Dimethyladenosine transferase 1, mitochondrial (Tfb1m) in Mus musculus

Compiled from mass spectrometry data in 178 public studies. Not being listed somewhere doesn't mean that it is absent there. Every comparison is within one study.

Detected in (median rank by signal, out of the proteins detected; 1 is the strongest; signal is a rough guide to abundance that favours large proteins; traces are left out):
- late 1-cell embryo: no. 1400 of 5200 (2 studies, 1200 to 1700)
- Neuro-2a cells: no. 1700 of 7200 (2 studies, 1400 to 2100)
- MII oocytes: no. 1500 of 5200 (3 studies, 1100 to 1500)
- late 2-cell embryo: no. 1600 of 5200 (2 studies, 1200 to 1900)
- NSC-34 cells: no. 1900 of 6300 (1 study)
- oocytes: no. 1700 of 3700 (3 studies, 1500 to 2500)
- testis: no. 2700 of 8400 (3 studies, 2600 to 7200)
- oocytes and preimplantation embryos: no. 1500 of 2600 (1 study)
- embryo: no. 2300 of 5400 (2 studies, 980 to 3600)
- N9 microglia: no. 2500 of 6300 (1 study)
- 1-cell embryo: no. 1600 of 2500 (1 study)
- blastocyst: no. 2300 of 5100 (2 studies, 2100 to 2500)
- cardiomyocytes: no. 2600 of 5800 (2 studies, 1800 to 3400)
- soleus muscle: no. 2500 of 5000 (3 studies, 2300 to 3300)
- full-grown oocytes: no. 2100 of 3200 (2 studies, 1200 to 2900)
- adipose tissue: no. 3000 of 6500 (1 study)
- round spermatids: no. 2900 of 6100 (2 studies, 2800 to 3000)
- pancreatic epithelial cells: no. 2800 of 5400 (1 study)
- B cells: no. 3200 of 7000 (2 studies, 2100 to 4300)
- heart: no. 2800 of 4900 (9 studies, middle half 2600 to 3400)
- gastruloids: no. 2800 of 5000 (1 study)
- spermatocytes: no. 3300 of 7000 (1 study)
- cytotoxic T cells: no. 3300 of 6700 (4 studies, 2400 to 4500)
- midbrain: no. 2900 of 5100 (1 study)
- mIMCD3 cells: no. 3000 of 5400 (1 study)
- embryonic stem cells: no. 3100 of 5500 (14 studies, middle half 2800 to 3300)
- somites: no. 3600 of 7500 (1 study)
- left ventricle: no. 3000 of 5000 (2 studies, 2900 to 3000)
- cortical astrocytes: no. 3400 of 6500 (1 study)
- anterior presomitic mesoderm: no. 3700 of 7500 (1 study)
- CD8+ T cells: no. 3600 of 7000 (8 studies, middle half 3100 to 3900)
- MH22a cells: no. 3400 of 6300 (1 study)
- ovary: no. 3800 of 7900 (1 study)
- kidney: no. 3700 of 7100 (8 studies, middle half 3300 to 4100)
- liver: no. 3500 of 6500 (25 studies, middle half 3000 to 3900)
- lung: no. 4100 of 8800 (2 studies, 3000 to 5200)
- CGR8 cells: no. 3400 of 6000 (1 study)
- spermatogonia: no. 3800 of 7300 (1 study)
- hepatoma cells: no. 4200 of 8600 (1 study)
- neuroblastoma tumor: no. 4100 of 8200 (2 studies, 3900 to 4300)
- head: no. 3500 of 5800 (1 study)
- CD4+ T cells: no. 3900 of 7400 (2 studies, 3500 to 4400)
- spinal cord stem cell cultures: no. 3200 of 4900 (1 study)
- posterior presomitic mesoderm: no. 4000 of 7400 (1 study)
- small cell lung cancer cells: no. 3500 of 5700 (1 study)
- J774A.1 cells: no. 3600 of 5900 (1 study)
- cancer-associated fibroblasts: no. 3500 of 5500 (1 study)
- small intestine: no. 3900 of 6900 (1 study)
- activated B cells: no. 4200 of 7800 (2 studies, 4000 to 4300)
- LM3 cells: no. 3600 of 5800 (1 study)
- fibroblasts: no. 3300 of 4800 (1 study)
- MEF cells: no. 3400 of 5100 (1 study)
- retinal progenitor cells: no. 3300 of 4700 (1 study)
- kidney tubules: no. 3700 of 6100 (2 studies, 3600 to 3800)
- B16-F10 cells: no. 4100 of 7400 (1 study)
- immortalized bone marrow-derived macrophages: no. 3600 of 5700 (2 studies, 3000 to 4200)
- pluripotent stem cells: no. 4000 of 7000 (1 study)
- Ba/F3 cells: no. 3400 of 4900 (1 study)
- brown adipose tissue: no. 3800 of 6100 (3 studies, 3200 to 4900)
- T cells: no. 4300 of 7400 (1 study)
- C2C12 cells: no. 4200 of 7200 (1 study)
- blood progenitor cells: no. 4500 of 8300 (1 study)
- hepatocytes: no. 4200 of 7100 (2 studies, 3300 to 5100)
- Th2 cells: no. 4300 of 7200 (1 study)
- mast cells: no. 4100 of 6600 (1 study)
- embryonic fibroblasts: no. 4400 of 7600 (4 studies, 3800 to 5000)
- intestinal epithelial cells: no. 4300 of 7300 (1 study)
- cortex: no. 4200 of 6700 (1 study)
- stomach: no. 4300 of 7100 (1 study)
- BV-2 cells: no. 4600 of 8100 (1 study)
- lymph node T cells: no. 4400 of 7000 (1 study)
- large intestine: no. 4500 of 7300 (1 study)
- striatum: no. 4400 of 7000 (2 studies, 3100 to 5700)
- RAW264.7 cells: no. 4100 of 6200 (1 study)
- gonadal adipose tissue: no. 4200 of 6400 (1 study)
- brain: no. 4700 of 7900 (4 studies, 4000 to 6000)
- pancreas: no. 4700 of 7900 (1 study)
- spleen: no. 4900 of 8400 (4 studies, 3600 to 5600)
- retina: no. 4600 of 7500 (2 studies, 4300 to 5000)
- Th17 cells: no. 4200 of 6000 (1 study)
- pancreatic islets: no. 5000 of 8400 (3 studies, 3900 to 5100)
- brain endothelial cells: no. 4700 of 7200 (1 study)
- hippocampal neurons: no. 4900 of 8000 (1 study)
- kidney glomerulus: no. 5200 of 8800 (1 study)
- colon epithelium (Mus musculus with Citrobacter rodentium): no. 4400 of 6300 (1 study)
- dorsal root ganglion: no. 5300 of 8800 (2 studies)
- ML-1 cells: no. 4700 of 7000 (1 study)
- IMG microglial cells: no. 5000 of 7700 (2 studies, 4900 to 5100)
- bone marrow: no. 5000 of 7600 (2 studies, 4300 to 5700)
- NIH-3T3 cells: no. 4700 of 6800 (1 study)
- spinal cord: no. 4800 of 6900 (1 study)
- MIN6 cells: no. 5400 of 8300 (1 study)
- colon epithelial cells: no. 5200 of 7700 (1 study)
- cerebral cortex: no. 5800 of 8600 (1 study)
- colon: no. 6100 of 9400 (2 studies, 5400 to 6800)
- primary neurons: no. 6100 of 9200 (1 study)

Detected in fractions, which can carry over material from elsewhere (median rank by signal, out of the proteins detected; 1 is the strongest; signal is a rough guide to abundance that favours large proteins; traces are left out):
- mesothelial cells, membranes: no. 620 of 6000 (1 study)
- brown adipocytes, mitochondria: no. 670 of 3200 (1 study)
- brown adipose tissue, mitochondria: no. 1100 of 4300 (1 study)
- bone marrow, membranes: no. 2200 of 8500 (1 study)

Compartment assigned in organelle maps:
- mitochondrion: cortical neurons, primary neurons, liver, E14TG2a cells

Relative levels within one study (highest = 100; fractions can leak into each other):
- kidney mitochondria 100, liver mitochondria 9, heart mitochondria 4, brown adipose tissue mitochondria 4
- fractions of 4T1 cells: blebbisomes 100, motile vesicles 72, 2800 g pellet 31, large extracellular vesicles 9

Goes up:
- activated vs naive — primary B cells from mouse lymph nodes — 1.6x (n=3)
- LPS and IL-4 (24 h) vs naive — CD19+ B cells sorted from lymph nodes of adult C57BL/6 mice — 1.7x (n=3)
- anti-CD40 + IL-4 (40 h) vs naive — B cells purified from lymph nodes of adult C57BL/6 mice — 3.4x (n=3)
- anti-IgM (40 h) vs naive — B cells purified from lymph nodes of adult C57BL/6 mice — 2.7x (n=3)
- anti-IgM + anti-CD40 (40 h) vs naive — B cells purified from lymph nodes of adult C57BL/6 mice — 3.3x (n=3)
- anti-IgM + anti-CD40 + IL-4 (40 h) vs naive — B cells purified from lymph nodes of adult C57BL/6 mice — 4.4x (n=3)
- anti-IgM + IL-4 (40 h) vs naive — B cells purified from lymph nodes of adult C57BL/6 mice — 4.9x (n=3)
- CD3/CD28 stimulation for 48 h vs not stimulated, Foxk1 knockout — CD8+ T cells from wild-type mice — 2.1x (n=4)
- Beng50 vs untreated, wild-type cells — cultured mouse cells with wild-type ZNG1 — quantified only in WT Beng50 (n=4)
- CYLD-deficient vs wild-type, day 4 of reprogramming — mouse embryonic fibroblasts and early iPSC colonies during reprogramming with Yamanaka factors — 1.8x (n=3)
- day 3 vs day 0 of reprogramming, CYLD-deficient — mouse embryonic fibroblasts and early iPSC colonies during reprogramming with Yamanaka factors — 2.4x (n=3)
- muscle-specific Taz knockout vs wild type, both on high-fat diet with fish oil — gastrocnemius muscle of adult male mice — 1.9x (n=4)
- Ssbp1 knockout vs control — ultrapure mitochondria isolated from hearts of 17-week-old mice — 2.1x (n=5)
- Tfam knockout vs control — Percoll-purified mitochondria from hearts of mice — 1.8x (n=2)
- Mterf4 knockout vs control — Percoll-purified mitochondria from hearts of mice — 3.4x (n=4)
- Lrpprc knockout vs control at 7 weeks of age — Percoll-purified mitochondria from hearts of mice — 2.5x (n=4)
- DEN-induced tumor vs saline-treated liver — mitochondria isolated from liver of adult C3H/HeJ mice — 1.6x (n=8)
- liver-specific Lonp1 knockout vs wild type — liver of mice — 2x (n=3)
- IgE and IL-4 vs untreated — cultured primary mouse mast cells — 1.6x (n=4)
- zygotene vs leptotene spermatocytes — sorted male germ cells from mouse testis — 3.6x (n=3)
- PolgA mtDNA mutator vs wild type, both sedentary — striatum of 30-week-old male mice — 1.4x (n=4)
- cold (5 °C) vs thermoneutral (30 °C), 3 weeks — subcutaneous white adipose tissue of male C57BL/6J mice — 2.2x (n=5)

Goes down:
- blastocyst vs full-grown oocyte — blastocysts from C57BL/6J female x PWK/PhJ male mice, cultured in vitro from 8-cell embryos vs full-grown oocytes of C57BL/6J female mice — 2.2x (n=2)
- Usp30 knockout vs wild type, IL-2 maintained — in vitro activated cytotoxic T lymphocytes from mouse, maintained in IL-2 — 1.6x (n=4)
- heterozygous Chchd10 mutant knock-in vs wild type — heart tissue of mice — 1.4x (n=4)
- Rbm20 R636Q knock-in vs wild type — NP-40 soluble fraction of left ventricles of 14-17 week old mice — 1.3x (n=6)
- 30% caloric restriction vs ad libitum feeding, both with vehicle — kidney of adult male C57Bl6 mice — quantified only in ad libitum (n=5)
- 4F mini-oocytes (day 21) vs in vivo fully grown oocytes — oocyte-like cells (mini-oocytes) induced in culture from mouse embryonic stem cells vs fully grown oocytes collected from ovaries of mice — 2.9x (n=3)
- 14-week-old vs 4-week-old females — sciatic nerve of C57BL/6J mice — quantified only in female 4 wk (n=3)

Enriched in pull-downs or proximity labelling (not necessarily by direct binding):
- Biotin-pd7SK pull-down vs scrambled Biotin-scr control — streptavidin pull-downs with biotinylated RNA oligonucleotides from lysate of mouse NSC-34 cells — 19x (n=3)

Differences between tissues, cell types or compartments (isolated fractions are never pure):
- MoVes vs small EVs — extracellular vesicles from mouse 4T1 breast cancer cells — quantified only in MoVes (n=3)
- MoVes vs large EVs — extracellular vesicles from mouse 4T1 breast cancer cells — 6.8x higher (n=3)
- kidney vs liver — Mus musculus mitochondria — 6.1x higher (n=5)
- kidney vs brain — Mus musculus — 1.6x higher (n=2)
- liver vs brain — Mus musculus — 1.7x higher (n=2)